**Amuc_1589 (Aminotransferase), Akkermansia muciniphila**

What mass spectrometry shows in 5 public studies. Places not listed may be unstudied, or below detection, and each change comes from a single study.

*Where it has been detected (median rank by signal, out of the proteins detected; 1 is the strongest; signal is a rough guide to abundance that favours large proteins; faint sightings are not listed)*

cultured cells; rank 61 of 710 (3 studies, 59 to 160)
feces (Mus musculus with Bacteroides caecimuris with Akkermansia muciniphila); rank 1100 of 3900 (1 study)

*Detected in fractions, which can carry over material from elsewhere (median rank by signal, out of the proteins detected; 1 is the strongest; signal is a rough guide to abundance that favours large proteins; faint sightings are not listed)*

cultured cells, EV-free supernatant; rank 36 of 1000 (1 study)

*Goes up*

feces of gnotobiotic mice colonized with Bacteroides caecimuris; added Akkermansia muciniphila vs Bacteroides caecimuris alone, in control mice: quantified only in wild type, +Akkermansia (n=6)
feces of gnotobiotic mice colonized with Bacteroides caecimuris; added Akkermansia muciniphila vs Bacteroides caecimuris alone, in Hsp60-deleted mice: quantified only in Hsp60 deletion, +Akkermansia (n=6)

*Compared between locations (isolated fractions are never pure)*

secreted fractions of Akkermansia muciniphila culture medium; extracellular vesicles vs EV-free supernatant: 63-fold lower (n=3)